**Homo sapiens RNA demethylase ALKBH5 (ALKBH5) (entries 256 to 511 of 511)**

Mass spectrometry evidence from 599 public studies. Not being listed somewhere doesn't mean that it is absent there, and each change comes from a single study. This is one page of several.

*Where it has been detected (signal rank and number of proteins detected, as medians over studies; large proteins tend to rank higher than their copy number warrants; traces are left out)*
LPS141 cells | rank 3700 of 6600 (1 study)
pericytes (Homo sapiens with Human immunodeficiency virus 1 with Severe acute respiratory syndrome coronavirus 2) | rank 3700 of 6500 (1 study)
HEL92.1.7 cells | rank 3500 of 5800 (1 study)
ML-2 cells | rank 3500 of 5800 (1 study)
HFFF-TERT fibroblasts (Homo sapiens with Vaccinia virus) | rank 3800 of 6900 (2 studies, 3400 to 4300)
HFFF-TERT fibroblasts | rank 3800 of 6900 (2 studies, 3300 to 4300)
midbrain organoids | rank 3600 of 6300 (1 study)
Kasumi-1 cells | rank 3300 of 5200 (2 studies, 2900 to 3700)
H9 embryonic stem cells | rank 3100 of 4600 (1 study)
peripheral blood AML blasts | rank 3400 of 5500 (1 study)
KURAMOCHI cells | rank 3300 of 5100 (1 study)
fibroblasts | rank 4000 of 7500 (2 studies, 2900 to 5100)
D283 Med cells | rank 4500 of 9600 (1 study)
pancreatic neuroendocrine neoplasm | rank 3900 of 7000 (1 study)
iPSC-derived astrocytes | rank 3900 of 6900 (2 studies, 3400 to 4400)
IMR-90 cells | rank 4000 of 7500 (1 study)
jejunal enteroids | rank 3800 of 6700 (1 study)
MOLM-13 cells | rank 4100 of 7600 (2 studies, 3800 to 4400)
metastatic pancreatic ductal adenocarcinoma tumor | rank 3900 of 7000 (1 study)
HaCaT cells (Homo sapiens with Human alphaherpesvirus 1) | rank 3800 of 6600 (1 study)
HUVEC | rank 4400 of 8900 (2 studies, 4300 to 4600)
urothelial cells (Homo sapiens with BK polyomavirus) | rank 4100 of 7500 (1 study)
KM12SM cells | rank 3800 of 6700 (1 study)
K029A cells | rank 3800 of 6600 (1 study)
EGI-1 cells | rank 3600 of 5800 (1 study)
THP-1 cells (Homo sapiens with Semliki Forest virus) | rank 3300 of 4900 (1 study)
SW1463 cells | rank 4400 of 8600 (1 study)
urothelial cells | rank 4100 of 7500 (1 study)
BJ-5ta cells | rank 3800 of 6400 (1 study)
MCF10A cells | rank 4100 of 7300 (4 studies, 3800 to 4300)
AML blasts | rank 3600 of 5800 (2 studies, 3500 to 3800)
HFFF-TERT fibroblasts (Homo sapiens with human cytomegalovirus) | rank 3700 of 5800 (1 study)
peripheral blood leukemia cells | rank 3600 of 5600 (3 studies, 3000 to 3800)
HCT-15 cells | rank 3600 of 5400 (1 study)
HL-60 cells | rank 3600 of 5500 (2 studies, 3400 to 3800)
1BR3-hTERT cells | rank 4200 of 7400 (1 study)
SUM159PT cells | rank 3900 of 6400 (3 studies, 3000 to 4800)
NIH:OVCAR-3 cells | rank 3400 of 4900 (1 study)
exocrine pancreas | rank 4000 of 6700 (1 study)
HFF-1 cells (Homo sapiens with Human betaherpesvirus 5) | rank 3500 of 5100 (1 study)
brain endothelial cells | rank 4500 of 8500 (1 study)
SD-1 cells | rank 3700 of 5700 (1 study)
hTERT RPE-1 cells | rank 4400 of 7800 (2 studies, 4200 to 4500)
DKFZ-BT40 cells | rank 3700 of 5600 (1 study)
KG-1a cells | rank 3800 of 6000 (1 study)
colorectal cancer organoids | rank 4000 of 6400 (1 study)
stem cell-derived cerebral organoids | rank 3700 of 5600 (1 study)
pancreas | rank 3900 of 6200 (1 study)
kidney endothelial cells | rank 4600 of 8500 (1 study)
BE(2)-C cells | rank 4300 of 7400 (1 study)
dermal fibroblasts | rank 4000 of 6400 (3 studies, 3600 to 4400)
TEX cells | rank 4100 of 6800 (1 study)
vertebra | rank 3800 of 5700 (1 study)
HFFF2 cells | rank 4100 of 6700 (1 study)
Mono-Mac-6 cells | rank 3900 of 6000 (1 study)
lung endothelial cells | rank 4700 of 8500 (1 study)
MRC-5 cells | rank 3900 of 5900 (1 study)
MRC-5 cells (Homo sapiens with Simian adenovirus Y25 with Severe acute respiratory syndrome coronavirus 2) | rank 3900 of 5900 (1 study)
microglia | rank 4300 of 7200 (1 study)
ME-1 cells | rank 3900 of 5800 (1 study)
intestinal epithelial cell monolayers | rank 3800 of 5500 (1 study)
iPSC-derived midbrain progenitor cells | rank 4200 of 6700 (1 study)
peripheral blood mononuclear cells | rank 4200 of 6600 (1 study)
VL-17A cells | rank 4100 of 6100 (1 study)
kidney cortex | rank 4100 of 6200 (1 study)
liver sinusoidal endothelial cells | rank 4300 of 6800 (1 study)
Ewing sarcoma xenograft tumors (Homo sapiens with Mus musculus) | rank 3900 of 5600 (1 study)
aortic endothelial cells | rank 4800 of 8600 (1 study)
synovial fibroblasts | rank 4100 of 6000 (1 study)
placenta barrier model | rank 4500 of 7200 (1 study)
cardiac endothelial cells | rank 4900 of 8400 (1 study)
fibroblasts (Homo sapiens with Human betaherpesvirus 5) | rank 4400 of 6900 (1 study)
PLB-985 cells | rank 4100 of 5900 (1 study)
HFFF-TERT fibroblasts (Homo sapiens with Human betaherpesvirus 5) | rank 4700 of 7800 (1 study)
liver endothelial cells | rank 4900 of 8400 (1 study)
blood outgrowth endothelial cells | rank 4900 of 8300 (1 study)
EA.hy926 cells | rank 4800 of 7900 (2 studies, 4300 to 5300)
MCF7 and T47D cells | rank 4700 of 7400 (1 study)
hepatic stellate cells | rank 4400 of 6400 (1 study)
kidney tubulointerstitium | rank 4500 of 6800 (1 study)
A673 cells | rank 4400 of 6300 (1 study)
breast tumor | rank 4600 of 6700 (1 study)
NCI-H660 cells | rank 5400 of 9500 (1 study)
LS1034 cells | rank 5000 of 7900 (1 study)
cholangiocytes | rank 4900 of 7500 (1 study)
melanoma | rank 4800 of 7300 (3 studies, 3400 to 4900)
osteoblasts | rank 4800 of 7100 (1 study)
NCI-H1568 cells | rank 4800 of 7200 (1 study)
SW1990 cells | rank 4800 of 7000 (1 study)
HFFF2 cells (Homo sapiens with Human betaherpesvirus 5) | rank 4700 of 6800 (1 study)
giant cell tumor of bone cells | rank 4800 of 7000 (1 study)
OCI-Ly1 cells | rank 5100 of 7900 (1 study)
head and neck squamous cell carcinoma tumor | rank 5600 of 9200 (1 study)
endothelial colony forming cells | rank 5300 of 8300 (1 study)
MEL202 R625G-DEG cells | rank 5200 of 7900 (1 study)
fibroblasts (Homo sapiens with Murine respirovirus) | rank 5000 of 7300 (1 study)
Ewing sarcoma cells | rank 5000 of 7300 (1 study)
iPSC-derived macrophages | rank 5800 of 9100 (1 study)
SNU-C5 cells (Homo sapiens with Escherichia coli) | rank 6100 of 9100 (1 study)
colorectal tumor | rank 7000 of 10000 (1 study)

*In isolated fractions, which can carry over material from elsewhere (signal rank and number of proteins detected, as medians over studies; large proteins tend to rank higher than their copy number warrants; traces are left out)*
HEK293F cells, nucleus | rank 430 of 5100 (1 study)
SU-DHL-5 cells, chromatin | rank 640 of 3400 (1 study)
naive pluripotent stem cells, chromatin | rank 1100 of 5600 (1 study)
HEK293 cells, Sarkosyl-soluble fraction | rank 900 of 3300 (1 study)
HEK293 cells, nucleoplasm | rank 1100 of 4000 (1 study)
Huh7 cells, nucleus | rank 1200 of 4200 (1 study)
HEK293F cells, cytoplasm | rank 1400 of 5700 (1 study)
MDA-MB-231 cells, nucleus | rank 1300 of 4600 (1 study)

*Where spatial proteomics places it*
nucleus | U2OS cells, NCI-H1568 cells, NCI-H1975 cells, NCI-H2009 cells, NCI-H727 cells, Flp-In 293 cells, SGBS preadipocytes, iNeurons, CFBE41o- cells
nucleosol | HCC827 cells, MCF7 cells, NCI-H322 cells

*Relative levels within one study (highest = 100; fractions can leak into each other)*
HCC1419 cells 100, MCF7 cells 76, MDA-MB-157 cells 62, HCC1143 cells 60, down to T47D cells 44
embryoid bodies 100, induced pluripotent stem cells 73, foreskin fibroblasts 41
HT-29 cells 100, RKO cells 65, induced pluripotent stem cells 50
SKM-1 cells 100, NB4 cells 98, SET-2 cells 71, RS4;11 cells 69, down to KG-1 cells 23
HEK293T cells 100, Jurkat cells 78, CAL-33 cells 55, SK-N-AS cells 27
SNU-182 cells 100, HuH-1 cells 33, HLF cells 31, Huh7 cells 26, down to PLC/PRF/5 cells 13
NCI-H1975 cells 100, Jurkat cells 99, MCF7 cells 88, NCI-H2030 cells 79, down to SK-MEL-2 cells 23
MIA PaCa-2 cells 100, PANC-1 cells 55, HPAC cells 41, SW1990 cells 38, down to Panc 10.05 cells 4
SNU-182 cells 100, HuH-1 cells 33, HLF cells 31, PH5CM-LTb1 cells 30, down to PLC/PRF/5 cells 13
fractions of neural stem cells: nucleus 100, whole 44, cytosol 27

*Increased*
human 22Rv1 prostate cancer cells vs human RWPE-1 benign prostate epithelial cells; 22Rv1 prostate cancer cells vs benign RWPE-1 cells, both in MEM: 2× (n=3)
human C3A hepatocellular carcinoma cells; 3D culture vs 2D culture: 1.7× (n=3)
human neural stem cells differentiated in culture for 14 days vs human neural stem cells in culture; 14 days of differentiation (PBS) vs undifferentiated: 1.6× (n=3)
embryoid bodies differentiated from human hi12 iPSCs vs human hi12 induced pluripotent stem cells; embryoid bodies vs iPSCs: 1.3× (n=3)
embryoid bodies differentiated from human H9 embryonic stem cells vs human H9 embryonic stem cells; embryoid body differentiation vs undifferentiated stem cells: 1.4× (n=3)
CD34-positive hematopoietic stem cells from mobilized peripheral blood of healthy donors, expanded in vitro; 14 days on 3D PDMS scaffolds vs day 0: 1.9× (n=4)
H9 human embryonic stem cells differentiating into induced neurons by NGN2 induction; day 2 vs day 0 of neuronal differentiation: 1.3× (n=2)
human Ff-I01 iPSCs differentiated into hepatocyte-like cells in 2D culture; day 4 of differentiation vs day 0 iPSCs: 1.5× (n=2)
human Ff-I01 iPSCs differentiated into hepatocyte-like cells in 2D culture; day 7 of differentiation vs day 0 iPSCs: 1.7× (n=3)
human Ff-I01 iPSCs differentiated into hepatocyte-like cells in 2D culture; day 9 of differentiation vs day 0 iPSCs: 1.5× (n=3)
human Ff-I01 iPSCs differentiated into hepatocyte-like cells in 2D culture; day 11 of differentiation vs day 0 iPSCs: 1.5× (n=3)
immortalized human KM155C25 skeletal muscle satellite cells; differentiation day 3 (72 h) vs proliferating myoblasts (day -1): 1.3× (n=3)
human LNCaP prostate cancer cells vs human RWPE-1 benign prostate epithelial cells; LNCaP prostate cancer cells vs benign RWPE-1 cells, both in MEM: 2.9× (n=3)
early-stage non-small cell lung cancer tumours; large cell neuroendocrine carcinoma vs adenocarcinoma: 1.6× (n=10)
human PC3 prostate cancer cells vs human RWPE-1 benign prostate epithelial cells; PC3 prostate cancer cells vs benign RWPE-1 cells, both in MEM: 2.4× (n=3)
primary proximal tubular epithelial cells cultured from human kidney; hypoxia (1% O2, 24 h) vs normoxia (20% O2, 24 h): 1.3× (n=3)
in vitro differentiated human SGBS adipocytes; rosiglitazone vs DMSO (8 days): 1.5× (n=3)
human SW1222 colorectal cancer cells; hypoxia vs normoxia, both at pH 6.4: 1.5× (n=3)

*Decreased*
human A375 melanoma cells; CR-1-31-B (10 nM, 36 h) vs DMSO: 2× (n=4)
BRAF-inhibitor-resistant human A375R melanoma cells selected with PLX4032; CR-1-31-B (10 nM, 36 h) vs DMSO: 1.7× (n=4)
human A549 lung adenocarcinoma cells; bleomycin (60 ug/mL, 72 h) vs DMSO control: 1.6× (n=5)
human A549 lung carcinoma cells; PRDX6 knockdown vs control siRNA: 1.5× (n=3)
human A549 lung carcinoma cells; 4 Gy ionizing radiation vs unirradiated, both control siRNA: 1.8× (n=3)
human ASC/TERT1 adipose-derived mesenchymal stem cells carrying an empty vector; osteogenic induction for 14 days vs growth medium (day 0), mock control cells: 1.7× (n=3)
human ASC/TERT1 adipose-derived mesenchymal stem cells carrying a control shRNA vector; osteogenic induction for 14 days vs growth medium (day 0), control shRNA cells: 1.8× (n=3)
primary B cells isolated from human peripheral blood and cultured; EBV infection (2 days) vs uninfected: 1.4× (n=3)
primary human brain microvascular endothelial cells; paraquat (100 µM, 24 h) vs untreated: 3× (n=3)
brain organoids derived from human induced pluripotent stem cells; prototypic OROV BeAn infection vs mock: 1.5× (n=3)
primary normal human bronchial epithelial cells (NHBE) grown in culture; DZNep vs vehicle, mock-infected: 2.6× (n=6)
cultured human cancer cells; IMT1 (96 h) vs untreated: 1.5× (n=5)
human CHLA-25 Ewing sarcoma cells with doxycycline-inducible EWSR1-ERG shRNA; doxycycline-induced EWSR1-ERG knockdown vs untreated: 1.5× (n=3)
human H9 embryonic stem cells grown on Matrigel after passage on mouse feeder fibroblasts; DAP5 shRNA knockdown vs non-targeting shRNA: 2× (n=4)
laser-microdissected epithelial cells from human fallopian tube lesions and high-grade serous carcinoma; STIL vs FOXJ1-negative epithelium: 1.6× (n=8)
laser-microdissected epithelial cells from human fallopian tube lesions and high-grade serous carcinoma; p53 signature vs FOXJ1-negative epithelium: 1.5× (n=5)
human GSC456 glioblastoma stem cells; YRDC knockdown vs control knockdown, both in high threonine medium: 1.4× (n=4)
human H460 lung cancer cells; TM9SF2 knockdown vs non-targeting shRNA control: 1.7× (n=3)
human HEK293T cells; cysteine-free medium vs complete medium (24 h): 1.6× (n=4)
human HFFF-TERT telomerase-immortalised foreskin fibroblasts; MVA infection with cytosine arabinoside (18 h) vs mock-infected: 1.4× (n=2)
human iPSC-derived cardiomyocytes; day 60 vs day 5 of maturation, cTnC D65A mutant: 2.1× (n=3)
human NGN3-inducible iPSC-derived neurons (NGN3m line) differentiated in culture; day 5 vs day 3 of doxycycline-induced NGN3 differentiation: 1.6× (n=3)
lysosomes isolated by Lyso-IP from human K562 CRISPRi cells (total lysosomal extract); ATP6V1E1 knockdown vs non-targeting control: 2.6× (n=3)
human MDA-MB-231 breast cancer cells; palbociclib (7 days) vs DMSO, in serum-containing medium: 1.4× (n=2)
human MDA-MB-231 breast cancer cells; palbociclib (7 days) vs DMSO, serum-free medium for the last 24 h: 1.4× (n=3)
primary human myotubes differentiated in culture from skeletal muscle myoblasts in serum-free medium; IGF1 supplementation vs none, day 5 of differentiation: 2.2× (n=4)
primary human myotubes differentiated in culture from skeletal muscle myoblasts in serum-free medium; IGF1 supplementation vs none, day 8 of differentiation: 2.5× (n=4)
laser-microdissected cells from formalin-fixed prostate tissue of a patient with signet ring cell carcinoma; signet ring carcinoma cells vs non-cancerous epithelial cells: 2.1× (n=3)
human SH-SY5Y neuroblastoma cells; differentiated vs undifferentiated, wild type: 2× (n=3)
human SH-SY5Y neuroblastoma cells; differentiation for 10 days vs undifferentiated, wild type: 2× (n=3)
formalin-fixed paraffin-embedded testis biopsies from men with azoospermia; Sertoli cell only syndrome vs obstructive azoospermia with normal spermatogenesis: 5.8× (n=9)
formalin-fixed paraffin-embedded testis biopsies from men with azoospermia; Sertoli cell only syndrome vs hypospermatogenesis: 3.3× (n=9)
PMA-differentiated human THP-1 macrophages; MVA infection (12 h) vs mock-infected (12 h): 1.5× (n=2)
PMA-differentiated human THP-1 macrophages; MVA infection with cytosine arabinoside (12 h) vs mock-infected (12 h): 1.5× (n=2)
human U1 promonocytic cells latently infected with HIV-1; prostratin vs untreated: 1.3× (n=3)
human U251 glioblastoma cells under continuous temozolomide treatment; temozolomide for 6 days vs untreated: 1.6× (n=5)
human umbilical vein endothelial cells (HUVEC) cultured under flow or static conditions; laminar shear stress vs static: 1.5× (n=4)
human WI-38 fibroblast cells; aging vs control: 1.6×

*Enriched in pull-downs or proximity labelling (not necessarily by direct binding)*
anti-HA pull-downs from human A549 cells expressing HA-tagged viral proteins; HA-SARS-CoV ORF9b pull-down vs control pull-down: 5.8× (n=4)
streptavidin pull-downs of biotinylated proteins from fixed human cultured cells; XIST RNA FISH+ labeling vs control: 4.5× (n=3)
streptavidin bead pull-downs from lysates of differentiated human KM571 muscle cells; tcDNA TSB-C1 pull-down vs beads alone: quantified only in tcDNA TSB-C1 (n=3)
streptavidin bead pull-downs from lysates of differentiated human KM571 muscle cells; tcDNA TSB-T3 pull-down vs beads alone: quantified only in tcDNA TSB-T3 (n=3)
BioID streptavidin pull-downs of BirA*-ARGLU1 from human Flp-In T-REx 293 cells vs streptavidin pull-downs of BirA* control from human Flp-In T-REx 293 cells; BirA*-ARGLU1 pull-down vs BirA* alone, both vehicle-treated: quantified only in ARGLU1 vehicle (n=2)
streptavidin BioID pull-downs from human HEK293 T-REx Flp-In cells; BirA*-ALKBH5 pull-down vs BirA* alone: 2100× (n=3)
streptavidin pull-downs of biotinylated nuclear proteins from human HCT116 cells; RBM42-APEX2 pull-down vs parental control without APEX2, both etoposide-treated: quantified only in RBM42-APEX2 etoposide (n=3)
anti-FLAG pull-downs from human HEK-293 cells; full-length MAGOH pull-down vs anti-FLAG control: quantified only in MAGOH full length (n=3)
anti-FLAG pull-downs from human HEK293T cells; FLAG-SCRIB pull-down vs control pull-down: quantified only in SCRIB bait (n=9)
Af1521 macrodomain pull-downs from human HEK293T cells expressing YFP-PARP14 vs empty control-bead pull-downs from human HEK293T cells expressing YFP-PARP14; Af1521 beads vs empty beads, with wild-type PARP14 expressed: 2.6× (n=5, technical repeats)
Af1521 macrodomain pull-downs from human HEK293T cells expressing YFP-PARP14 vs empty control-bead pull-downs from human HEK293T cells expressing YFP-PARP14; Af1521 beads vs empty beads, with macrodomain 1 mutant PARP14 expressed: 2.8× (n=5, technical repeats)
streptavidin pull-downs of biotinylated proteins from live human HEK293T cells expressing APEX2 constructs; APEX2-lamin A fusion vs free APEX2: 4.9× (n=4)
anti-FLAG pull-downs from human HEK293T cells; RPL28-9xFLAG pull-down vs parental HEK293T pull-down: 2.3× (n=4)
anti-FLAG pull-downs from human HEK293T cells; RPS18-9xFLAG pull-down vs parental HEK293T pull-down: 2.5× (n=4)
immunoprecipitates from human JJN3 myeloma cells; anti-DCAF1 pull-down vs IgG pull-down, VPR08 (300)-treated cells: quantified only in DCAF1 VPR08 300 (n=3)
immunoprecipitates from human U2OS cells; MCL1 pull-down vs control IgG, in control siRNA cells: quantified only in MCL1 IP, control siRNA (n=3)

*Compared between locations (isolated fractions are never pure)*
Homo sapiens CD4+ T cells; nucleus vs cytosol, resting cells: 1.8× higher (n=3)
Homo sapiens cultured cells; nucleus vs cytoplasm in mock-infected cells: 4.1× higher (n=4)
laser-microdissected epithelial cells from human fallopian tube lesions and high-grade serous carcinoma; FOXJ1-positive vs FOXJ1-negative epithelium: 1.9× higher (n=25)
Homo sapiens; fibroblasts vs iPSCs: 1.8× lower (n=3)
Homo sapiens foreskin fibroblasts; nuclear vs cytoplasmic fraction, mock-infected: 2× higher (n=3)
Homo sapiens HEK293F cells; nuclear fraction vs cytoplasmic fraction: 4.9× higher (n=4)
Homo sapiens; HT-29 cells vs iPSCs: 2× higher (n=3)
sorted cells of the IDH1-mutant astrocytoma-derived line LGG275 after growth factor withdrawal; CD44-negative GLAST-negative oligodendrocyte-like cells vs CD44-positive GLAST-positive astrocyte-like cells: 2.5× higher (n=3)
human neural stem cells; nucleus vs whole cell input: 2.1× higher (n=4)
human neural stem cells; nucleus vs cytosol: 3.2× higher (n=4)
Homo sapiens; hSYN1::dTomato+ neurons vs SOX2::EGFP+ progenitors at day 40: 1.7× higher (n=3)
Homo sapiens; islets vs exocrine tissue, non-pregnant: 1.6× higher (n=6)
Homo sapiens; RKO cells vs iPSCs: 1.3× higher (n=3)

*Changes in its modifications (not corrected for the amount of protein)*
K321 acetylation (Q6P6C2): human HAP1 cells; MS-275 (3 µM, 24 h) vs untreated: 1.4× higher (n=3)
S308 phosphorylation (Q6P6C2): washed blood platelets from healthy adult volunteers; CRP-XL (10 µg/ml, 5 min) vs resting: 2.8× higher (n=5)
S361 phosphorylation (Q6P6C2): human cardiac myocytes (HCM) in culture; 10% serum (10 min) vs untreated: 2.1× higher (n=4)
S361 phosphorylation (Q6P6C2): human DLD-1 cells; 10% serum (10 min) vs untreated: 2.1× higher (n=4)
S361 phosphorylation (Q6P6C2): human HaCaT cells; 10% serum (10 min) vs untreated: 2.5× higher (n=4)
S361 phosphorylation (Q6P6C2): human hepatocellular carcinoma cells, phosphopeptide-enriched; glucagon vs vehicle: 4.4× higher (n=4)
S361 phosphorylation (Q6P6C2): human HepG2 cells; 10% serum (10 min) vs untreated: 2.2× higher (n=4)
S361 phosphorylation (Q6P6C2): human Jurkat T cells; activation for 6 h vs unstimulated: 2.1× lower (n=3)
S361 phosphorylation (Q6P6C2): human MIA PaCa-2 cells; 10% serum (10 min) vs untreated: 1.8× higher (n=4)
S361 phosphorylation (Q6P6C2): human ML-1 cells; 10% serum (10 min) vs untreated: 2× higher (n=4)
S361 phosphorylation (Q6P6C2): human RPE-1 retinal pigment epithelial cells; kinase-dead DYRK1A(K188R)-SFB vs wild-type DYRK1A-SFB overexpression: 1.4× higher (n=4)
S361 phosphorylation (Q6P6C2): differentiated human SGBS adipocytes at day 12; 2 µM rosiglitazone vs solvent control: 1.8× higher (n=4)
S361 phosphorylation (Q6P6C2): differentiated human SGBS adipocytes at day 12 vs human SGBS preadipocytes; differentiated adipocytes (solvent) vs preadipocytes: 2.9× lower (n=4)
S361 phosphorylation (Q6P6C2): human pluripotent stem cells differentiating into cerebral organoids; 4 days vs 0 min of differentiation: 1.5× higher (n=4)
S361 phosphorylation (Q6P6C2): human pluripotent stem cells differentiating into cerebral organoids; 8 days vs 0 min of differentiation: 2.2× higher (n=4)
S371 phosphorylation (Q6P6C2): human MIA PaCa-2 cells; 10% serum (10 min) vs untreated: 2.1× lower (n=4)
S371 phosphorylation (Q6P6C2): human OVCAR-8 ovarian cancer cells; brigatinib (2.5 µM, 1 h) vs untreated: 2.8× lower (n=3)
S371 phosphorylation (Q6P6C2): human OVCAR-8 ovarian cancer cells; brigatinib (2.5 µM, 24 h) vs untreated: 2.2× lower (n=3)
S371 phosphorylation (Q6P6C2): human PANC-1 pancreatic carcinoma cells; vvDD-IL2 vaccinia virus infection vs mock: 1.3× lower (n=4)
S371 phosphorylation (Q6P6C2): human retinal pigment epithelial cells; USP7 inhibitor (2 h) vs untreated: 1.5× lower (n=3)
S371 phosphorylation (Q6P6C2): human retinal pigment epithelial cells; USP7 inhibitor (4 h) vs untreated: 1.7× lower (n=2)
S371 phosphorylation (Q6P6C2): human skin-derived mast cells cultured from skin; SCF (30 min) vs untreated: quantified only in SCF 30 min (n=3)
S371 phosphorylation (Q6P6C2): human skin-derived mast cells cultured from foreskin tissue; SCF (30 min) vs untreated: quantified only in SCF 30 min (n=3)
S374 phosphorylation (Q6P6C2): human BL-2 Burkitt lymphoma cells; 30 min anti-IgM stimulation vs unstimulated, both with DMSO solvent: 1.4× higher (n=2)
S374 phosphorylation (Q6P6C2): human HaCaT cells; 10% serum (10 min) vs untreated: 5.4× lower (n=4)
S374 phosphorylation (Q6P6C2): human retinal pigment epithelial cells; okadaic acid vs untreated: 1.5× higher (n=3)
S375 phosphorylation (Q6P6C2): human retinal pigment epithelial cells; USP7 inhibitor (4 h) vs untreated: 1.4× lower (n=2)
S379 phosphorylation (Q6P6C2): human OVCAR-8 ovarian cancer cells; brigatinib (2.5 µM, 1 h) vs untreated: 2.4× lower (n=3)
S379 phosphorylation (Q6P6C2): human OVCAR-8 ovarian cancer cells; brigatinib (2.5 µM, 24 h) vs untreated: 2.2× lower (n=3)
S384 phosphorylation (Q6P6C2): human BL-2 Burkitt lymphoma cells; 30 min anti-IgM stimulation vs unstimulated, both with DMSO solvent: 2× lower (n=2)
S384 phosphorylation (Q6P6C2): human HaCaT cells; 10% serum (10 min) vs untreated: 1.5× lower (n=4)
S384 phosphorylation (Q6P6C2): human Jurkat T cells; activation for 18 h vs unstimulated: 1.9× lower (n=3)
S384 phosphorylation (Q6P6C2): human OVCAR5 ovarian cancer cells; cisplatin for 24 h vs untreated, V5-CT45 cells: 1.6× higher (n=4)
S384 phosphorylation (Q6P6C2): human OVCAR-8 ovarian cancer cells; brigatinib (2.5 µM, 24 h) vs untreated: 1.5× higher (n=3)
S384 phosphorylation (Q6P6C2): human PANC-1 pancreatic carcinoma cells; vvDD-IL2 vaccinia virus infection vs mock: 1.4× lower (n=4)
S384 phosphorylation (Q6P6C2): human retinal pigment epithelial cells; USP7 inhibitor (2 h) vs untreated: 1.5× lower (n=3)
S384 phosphorylation (Q6P6C2): human retinal pigment epithelial cells; okadaic acid vs untreated: 1.4× higher (n=3)
S384 phosphorylation (Q6P6C2): human RPE-1 retinal pigment epithelial cells; DYRK1A(WT)-SFB overexpression vs parental: 3.4× lower (n=4)
S384 phosphorylation (Q6P6C2): human RPE-1 retinal pigment epithelial cells; kinase-dead DYRK1A(K188R)-SFB vs wild-type DYRK1A-SFB overexpression: 3.4× higher (n=4)
S384 phosphorylation (Q6P6C2): human skin-derived mast cells cultured from skin; SCF (8 min) vs untreated: 1.7× lower (n=3)
S384 phosphorylation (Q6P6C2): human skin-derived mast cells cultured from skin; SCF (30 min) vs untreated: 4.9× lower (n=3)
S384 phosphorylation (Q6P6C2): human skin-derived mast cells cultured from foreskin tissue; SCF (8 min) vs untreated: 1.7× lower (n=3)
S384 phosphorylation (Q6P6C2): human skin-derived mast cells cultured from foreskin tissue; SCF (30 min) vs untreated: 4.9× lower (n=3)
S64 phosphorylation (Q6P6C2): human foreskin fibroblast HFF-1 cells; monkeypox virus infection (24 h) vs mock: 1.5× lower (n=5)
S64 phosphorylation (Q6P6C2): human pluripotent stem cells differentiating into cerebral organoids; 4 days vs 0 min of differentiation: 1.5× higher (n=4)
S64 phosphorylation (Q6P6C2): human pluripotent stem cells differentiating into cerebral organoids; 8 days vs 0 min of differentiation: 1.7× higher (n=4)
S64 and/or S69 phosphorylation (Q6P6C2): human HMEC-1 microvascular endothelial cells; calcium ionophore-derived EVs (30 min) vs PBS: 1.7× lower (n=3)
S64 and/or S69 phosphorylation (Q6P6C2): differentiated human SGBS adipocytes at day 12 vs human SGBS preadipocytes; differentiated adipocytes (solvent) vs preadipocytes: quantified only in preadipocytes (n=4)
S69 phosphorylation (Q6P6C2): human OVCAR5 ovarian cancer cells; cisplatin for 24 h vs untreated, V5-CT45 cells: quantified only in CT45 cisplatin 24h (n=4)
S69 phosphorylation (Q6P6C2): human SW-480 colorectal adenocarcinoma cells; LB-100 (4 µM, 12 h) vs untreated: 1.7× lower (n=4)
Y367 phosphorylation (Q6P6C2): human RPE1 epithelial cells; DYRK1B-SFB overexpression (doxycycline, 36 h) vs DYRK1B control line: 1.3× lower (n=2)